== CST3, Cystatin, Oryctolagus cuniculus ==

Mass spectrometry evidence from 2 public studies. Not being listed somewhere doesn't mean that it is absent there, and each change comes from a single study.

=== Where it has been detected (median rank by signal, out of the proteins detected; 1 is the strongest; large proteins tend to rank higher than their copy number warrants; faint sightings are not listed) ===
* seminal plasma — no. 71 of 460 (1 study)
* heart left ventricle — no. 2000 of 4300 (1 study)

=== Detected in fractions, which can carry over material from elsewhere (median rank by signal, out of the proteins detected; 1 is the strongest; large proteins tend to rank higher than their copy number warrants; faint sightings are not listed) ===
* sperm, membranes — no. 120 of 680 (1 study)